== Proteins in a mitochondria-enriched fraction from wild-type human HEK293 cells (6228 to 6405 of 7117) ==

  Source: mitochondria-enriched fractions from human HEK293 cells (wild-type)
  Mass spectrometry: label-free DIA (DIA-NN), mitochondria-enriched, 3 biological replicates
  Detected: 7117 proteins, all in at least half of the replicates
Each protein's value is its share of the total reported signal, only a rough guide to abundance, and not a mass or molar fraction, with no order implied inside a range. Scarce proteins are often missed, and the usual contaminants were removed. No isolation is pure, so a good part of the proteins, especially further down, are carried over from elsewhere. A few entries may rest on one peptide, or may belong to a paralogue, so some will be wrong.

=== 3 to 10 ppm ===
symbol	accession	description	known_location
ABHD3	Q8WU67	Phospholipase ABHD3	membrane
ACBD6	Q9BR61	Acyl-CoA-binding domain-containing protein 6	cytoplasm and nucleus
ACP3	P15309	Prostatic acid phosphatase	secreted and cell membrane
AFF1	P51825	AF4/FMR2 family member 1	nucleus
AGTRAP	Q6RW13	Type-1 angiotensin II receptor-associated protein	endoplasmic reticulum and Golgi
AHSA1	O95433	Activator of 90 kDa heat shock protein ATPase homolog 1	cytoplasm and cytosol
ANK2	Q01484	Ankyrin-2	cytoplasm and cytoskeleton
ANO8	Q9HCE9	Anoctamin-8	cell membrane
AP5B1	Q2VPB7	AP-5 complex subunit beta-1	
ARFGAP3	Q9NP61	ADP-ribosylation factor GTPase-activating protein 3	cytoplasm and Golgi
ARHGAP45	Q92619	Rho GTPase-activating protein 45	cytoplasm and cell projection
ARHGEF16	Q5VV41	Rho guanine nucleotide exchange factor 16	cytoplasm
ATP8A2	Q9NTI2	Phospholipid-transporting ATPase IB	membrane and Golgi
ATP8B2	P98198	Phospholipid-transporting ATPase ID	cell membrane and endoplasmic reticulum
B4GALT2	O60909	Beta-1,4-galactosyltransferase 2	Golgi
BCLAF3	A2AJT9	BCLAF1 and THRAP3 family member 3	mitochondrion
BTRC	Q9Y297	F-box/WD repeat-containing protein 1A	cytoplasm and nucleus
C17orf75	Q9HAS0	Protein Njmu-R1	Golgi and cytoplasmic vesicle
C1QL4	Q86Z23	Complement C1q-like protein 4	secreted
CA8	P35219	Carbonic anhydrase-related protein	
CABIN1	Q9Y6J0	Calcineurin-binding protein cabin-1	nucleus
CAMK2B	Q13554	Calcium/calmodulin-dependent protein kinase type II subunit beta	cytoplasm and cytoskeleton
CBLL1	Q75N03	E3 ubiquitin-protein ligase Hakai	nucleus and nucleoplasm
CCDC126	Q96EE4	Coiled-coil domain-containing protein 126	secreted
CCDC85B	Q15834	Coiled-coil domain-containing protein 85B	nucleus and cytoplasm
CCDC9B	Q6ZUT6	Coiled-coil domain-containing protein 9B	
CD302	Q8IX05	CD302 antigen	membrane and cell projection
CDK8	P49336	Cyclin-dependent kinase 8	nucleus
CENPN	Q96H22	Centromere protein N	nucleus and chromosome
CEP162	Q5TB80	Centrosomal protein of 162 kDa	cytoplasm and cytoskeleton
CEP295	Q9C0D2	Centrosomal protein of 295 kDa	cytoplasm and cytoskeleton
CHD9	Q3L8U1	Chromodomain-helicase-DNA-binding protein 9	cytoplasm and nucleus
CHEK2	O96017	Serine/threonine-protein kinase Chk2	nucleus and pml body
CHMP6	Q96FZ7	Charged multivesicular body protein 6	endomembrane system and endosome membrane
CILP2	Q8IUL8	Cartilage intermediate layer protein 2	secreted and extracellular space
CNEP1R1	Q8N9A8	Nuclear envelope phosphatase-regulatory subunit 1	nucleus and cytoplasm
COMMD4	Q9H0A8	COMM domain-containing protein 4	cytoplasm and nucleus
COX19	Q49B96	Cytochrome c oxidase assembly protein COX19	cytoplasm and cytosol
DENND11	A4D1U4	DENN domain-containing protein 11	
DESI2	Q9BSY9	Deubiquitinase DESI2	cytoplasm
DGCR8	Q8WYQ5	Microprocessor complex subunit DGCR8	nucleus and nucleolus
DVL1	O14640	Segment polarity protein dishevelled homolog DVL-1	cell membrane and cytoplasm
DVL3	Q92997	Segment polarity protein dishevelled homolog DVL-3	cytoplasm
E2F6	O75461	Transcription factor E2F6	nucleus
ELP2	Q6IA86	Elongator complex protein 2	cytoplasm and nucleus
ENTREP3	P81408	Protein ENTREP3	membrane
ERCC6	Q03468	DNA excision repair protein ERCC-6	nucleus and chromosome
FAM219B	Q5XKK7	Protein FAM219B	
FAM83B	Q5T0W9	Protein FAM83B	cytoplasm and membrane
GAD1	Q99259	Glutamate decarboxylase 1	
GFUS	Q13630	GDP-L-fucose synthase	
HACD1	B0YJ81	Very-long-chain (3R)-3-hydroxyacyl-CoA dehydratase 1	endoplasmic reticulum
HCFC2	Q9Y5Z7	Host cell factor 2	cytoplasm and nucleus
HLA-DQB1	P01920	HLA class II histocompatibility antigen, DQ beta 1 chain	cell membrane and endoplasmic reticulum
HOOK2	Q96ED9	Protein Hook homolog 2	cytoplasm and cytoskeleton
HOXB7	P09629	Homeobox protein Hox-B7	nucleus
HSBP1	O75506	Heat shock factor-binding protein 1	nucleus
ID4	P47928	DNA-binding protein inhibitor ID-4	nucleus
INPP4A	Q96PE3	Inositol polyphosphate-4-phosphatase type I A	early endosome membrane and recycling endosome membrane
KANSL3	Q9P2N6	KAT8 regulatory NSL complex subunit 3	nucleus and mitochondrion
KAT5	Q92993	Histone acetyltransferase KAT5	nucleus and chromosome
KAT6B	Q8WYB5	Histone acetyltransferase KAT6B	nucleus
KATNAL1	Q9BW62	Katanin p60 ATPase-containing subunit A-like 1	cytoplasm and cytoskeleton
KDM5B	Q9UGL1	Lysine-specific demethylase 5B	nucleus
KIF18B	Q86Y91	Kinesin-like protein KIF18B	nucleus and cytoplasm
KLHL20	Q9Y2M5	Kelch-like protein 20	cytoplasm and perinuclear region
KTI12	Q96EK9	Protein KTI12 homolog	
LGALS1	P09382	Galectin-1	secreted and extracellular space
MAP2K3	P46734	Dual specificity mitogen-activated protein kinase kinase 3	
MAP3K4	Q9Y6R4	Mitogen-activated protein kinase kinase kinase 4	cytoplasm and perinuclear region
MAPK7	Q13164	Mitogen-activated protein kinase 7	cytoplasm and nucleus
MASTL	Q96GX5	Serine/threonine-protein kinase greatwall	cytoplasm and cytoskeleton
MCRS1	Q96EZ8	Microspherule protein 1	nucleus and nucleolus
MED13	Q9UHV7	Mediator of RNA polymerase II transcription subunit 13	nucleus
METTL16	Q86W50	RNA N(6)-adenosine-methyltransferase METTL16	nucleus and cytoplasm
MGAT3	Q09327	Beta-1,4-mannosyl-glycoprotein 4-beta-N-acetylglucosaminyltransferase	Golgi
MINDY1	Q8N5J2	Ubiquitin carboxyl-terminal hydrolase MINDY-1	
MKLN1	Q9UL63	Muskelin	cytoplasm and cytosol
MTUS1	Q9ULD2	Microtubule-associated tumor suppressor 1	mitochondrion and Golgi
MYO9A	B2RTY4	Unconventional myosin-IXa	membrane and cytoplasm
NAT8L	Q8N9F0	N-acetylaspartate synthetase	cytoplasm and microsome membrane
NEK7	Q8TDX7	Serine/threonine-protein kinase Nek7	nucleus and cytoplasm
NFAT5	O94916	Nuclear factor of activated T-cells 5	nucleus and cytoplasm
NFKBIB	Q15653	NF-kappa-B inhibitor beta	cytoplasm and nucleus
NFRKB	Q6P4R8	Nuclear factor related to kappa-B-binding protein	nucleus
NISCH	Q9Y2I1	Nischarin	cell membrane and cytoplasm
NT5E	P21589	5'-nucleotidase	cell membrane
NUCKS1	Q9H1E3	Nuclear ubiquitous casein and cyclin-dependent kinase substrate 1	nucleus and chromosome
PAQR7	Q86WK9	Membrane progestin receptor alpha	cell membrane
PCDHB8	Q9UN66	Protocadherin beta-8	cell membrane
PCSK1N	Q9UHG2	ProSAAS	secreted and Golgi
PDZD11	Q5EBL8	PDZ domain-containing protein 11	secreted and cytoplasm
PGM2L1	Q6PCE3	Glucose 1,6-bisphosphate synthase	cytoplasm and cytosol
PHC1	P78364	Polyhomeotic-like protein 1	nucleus
PHF1	O43189	PHD finger protein 1	nucleus and cytoplasm
PHKA2	P46019	Phosphorylase b kinase regulatory subunit alpha, liver isoform	cell membrane
PIAS4	Q8N2W9	E3 SUMO-protein ligase PIAS4	nucleus and pml body
PICK1	Q9NRD5	PRKCA-binding protein	cytoplasm and perinuclear region
PIK3CB	P42338	Phosphatidylinositol 4,5-bisphosphate 3-kinase catalytic subunit beta isoform	cytoplasm and nucleus
PIK3IP1	Q96FE7	Phosphoinositide-3-kinase-interacting protein 1	cell membrane
PLCB1	Q9NQ66	1-phosphatidylinositol 4,5-bisphosphate phosphodiesterase beta-1	nucleus and cytoplasm
POC5	Q8NA72	Centrosomal protein POC5	cytoplasm and cytoskeleton
POLR2J	P52435	DNA-directed RNA polymerase II subunit RPB11-a	nucleus
PPL	O60437	Periplakin	cell junction and desmosome
PPM1F	P49593	Protein phosphatase 1F	
PPP2R5C	Q13362	Serine/threonine-protein phosphatase 2A 56 kDa regulatory subunit gamma isoform	nucleus and chromosome
PRKCE	Q02156	Protein kinase C epsilon type	cytoplasm and cytoskeleton
PRKG1	Q13976	cGMP-dependent protein kinase 1	cytoplasm
PSMD8	P48556	26S proteasome non-ATPase regulatory subunit 8	
PSME4	Q14997	Proteasome activator complex subunit 4	cytoplasm and cytosol
PSRC1	Q6PGN9	Proline/serine-rich coiled-coil protein 1	cytoplasm and cytoskeleton
PTPN6	P29350	Tyrosine-protein phosphatase non-receptor type 6	cytoplasm and nucleus
RABGGTA	Q92696	Geranylgeranyl transferase type-2 subunit alpha	
RIOK2	Q9BVS4	Serine/threonine-protein kinase RIO2	cytoplasm
RNF128	Q8TEB7	E3 ubiquitin-protein ligase RNF128	cytoplasm and endomembrane system
RNF187	Q5TA31	E3 ubiquitin-protein ligase RNF187	cytoplasm and nucleus
RPL26L1	Q9UNX3	Ribosomal protein uL24-like	
S100A16	Q96FQ6	Protein S100-A16	nucleus and nucleolus
SCN4A	P35499	Sodium channel protein type 4 subunit alpha	cell membrane
SCOC	Q9UIL1	Short coiled-coil protein	Golgi and cytoplasm
SETDB1	Q15047	Histone-lysine N-methyltransferase SETDB1	nucleus and cytoplasm
SIN3B	O75182	Paired amphipathic helix protein Sin3b	nucleus
SLC17A7	Q9P2U7	Vesicular glutamate transporter 1	cytoplasmic vesicle and secretory vesicle
SLC19A2	O60779	Thiamine transporter 1	cell membrane
SLC22A5	O76082	Organic cation/carnitine transporter 2	cell membrane and apical cell membrane
SLC25A44	Q96H78	Solute carrier family 25 member 44	mitochondrion
SLC25A51	Q9H1U9	Mitochondrial nicotinamide adenine dinucleotide transporter SLC25A51	mitochondrion
SLC25A53	Q5H9E4	Solute carrier family 25 member 53	mitochondrion
SLC5A3	P53794	Sodium/myo-inositol cotransporter	apical cell membrane and basolateral cell membrane
SLC9B2	Q86UD5	Sodium/hydrogen exchanger 9B2	cell membrane and mitochondrion
SMG8	Q8ND04	Nonsense-mediated mRNA decay factor SMG8	
SMYD5	Q6GMV2	Protein-lysine N-trimethyltransferase SMYD5	cytoplasm
SNCA	P37840	Alpha-synuclein	cytoplasm and membrane
SNUPN	O95149	Snurportin-1	nucleus and cytoplasm
SNX24	Q9Y343	Sorting nexin-24	cytoplasmic vesicle membrane
SNX33	Q8WV41	Sorting nexin-33	cytoplasm and cytosol
SOD1	P00441	Superoxide dismutase [Cu-Zn]	cytoplasm and nucleus
SP3	Q02447	Transcription factor Sp3	nucleus and pml body
SPOP	O43791	Speckle-type POZ protein	nucleus and cytoplasm
SSH3	Q8TE77	Protein phosphatase Slingshot homolog 3	cytoplasm and cytoskeleton
STAM2	O75886	Signal transducing adapter molecule 2	cytoplasm and early endosome membrane
STIMATE	Q86TL2	Store-operated calcium entry regulator STIMATE	endoplasmic reticulum
SYT5	O00445	Synaptotagmin-5	cytoplasmic vesicle and secretory vesicle
TAF1	P21675	Transcription initiation factor TFIID subunit 1	nucleus
TBC1D4	O60343	TBC1 domain family member 4	cytoplasm
TEAD1	P28347	Transcriptional enhancer factor TEF-1	nucleus
TMEM161B	Q8NDZ6	Transmembrane protein 161B	cell membrane
TMEM186	Q96B77	Transmembrane protein 186	mitochondrion
TNFRSF11A	Q9Y6Q6	Tumor necrosis factor receptor superfamily member 11A	cell membrane and membrane raft
TNIK	Q9UKE5	TRAF2 and NCK-interacting protein kinase	nucleus and cytoplasm
TNKS	O95271	Poly [ADP-ribose] polymerase tankyrase-1	cytoplasm and Golgi
TPPP	O94811	Tubulin polymerization-promoting protein	Golgi and cytoplasm
TPST2	O60704	Protein-tyrosine sulfotransferase 2	Golgi
TRAPPC10	P48553	Trafficking protein particle complex subunit 10	Golgi
TRIM21	P19474	E3 ubiquitin-protein ligase TRIM21	cytoplasm and cytoplasmic vesicle
TSPAN18	Q96SJ8	Tetraspanin-18	membrane
UBE2G1	P62253	Ubiquitin-conjugating enzyme E2 G1	
UBN1	Q9NPG3	Ubinuclein-1	nucleus and nucleoplasm
UBR7	Q8N806	Putative E3 ubiquitin-protein ligase UBR7	
UNC13B	O14795	Protein unc-13 homolog B	cytoplasm and membrane
UNC5C	O95185	Netrin receptor UNC5C	cell membrane and cell surface
UNK	Q9C0B0	RING finger protein unkempt homolog	cytoplasm
UPK3BL1	B0FP48	Uroplakin-3b-like protein 1	membrane
UQCRQ	O14949	Cytochrome b-c1 complex subunit 8	mitochondrion
USP3	Q9Y6I4	Ubiquitin carboxyl-terminal hydrolase 3	nucleus and cytoplasm
VPS37B	Q9H9H4	Vacuolar protein sorting-associated protein 37B	late endosome membrane
VPS50	Q96JG6	Syndetin	recycling endosome and membrane
VPS8	Q8N3P4	Vacuolar protein sorting-associated protein 8 homolog	early endosome
VWA1	Q6PCB0	von Willebrand factor A domain-containing protein 1	secreted and extracellular space
WDR55	Q9H6Y2	WD repeat-containing protein 55	nucleus and nucleolus
WDR90	Q96KV7	WD repeat-containing protein 90	cytoplasm and cytoskeleton
WNK2	Q9Y3S1	Serine/threonine-protein kinase WNK2	cytoplasm and cell membrane
XIAP	P98170	E3 ubiquitin-protein ligase XIAP	cytoplasm and nucleus
ZBED5	Q49AG3	Zinc finger BED domain-containing protein 5	
ZBTB11	O95625	Zinc finger and BTB domain-containing protein 11	nucleus and nucleolus
ZC3H10	Q96K80	Zinc finger CCCH domain-containing protein 10	nucleus
ZMYND11	Q15326	Zinc finger MYND domain-containing protein 11	nucleus and chromosome
ZNF444	Q8N0Y2	Zinc finger protein 444	nucleus